yqeB – Uncharacterized protein YqeB in Escherichia coli

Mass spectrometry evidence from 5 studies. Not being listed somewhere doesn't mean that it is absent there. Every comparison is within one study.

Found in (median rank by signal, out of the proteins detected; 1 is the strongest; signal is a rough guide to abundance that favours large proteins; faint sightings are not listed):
- cultured cells (Escherichia coli with Escherichia virus T7): rank 1800 of 2700 (1 study)

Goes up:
- human serum vs RPMI medium, 2 h — Escherichia coli clinical strain MS14384 cells — 2.6x (n=6)
- human serum vs RPMI medium, 2 h — Escherichia coli clinical strain MS14387 cells — 4.2x (n=6)
- tusA deletion vs wild type — Escherichia coli BW25113 cells grown anaerobically in LB with nitrate — quantified only in ΔtusA (n=3)
- corramycin (0.125x MIC) vs DMSO — Escherichia coli ATCC 25922 cells grown in LB to early stationary phase — quantified only in corramycin (n=4)

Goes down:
- 2,2'-dipyridyl (iron chelation) vs no chelator, in tusA deletion — Escherichia coli BW25113 cells grown anaerobically in LB with nitrate — quantified only in ΔtusA (n=3)
- tolC ybjP double deletion vs wild type, exponential phase — Escherichia coli BW25113 cells grown in Mueller Hinton broth, exponential phase — 1.6x (n=3)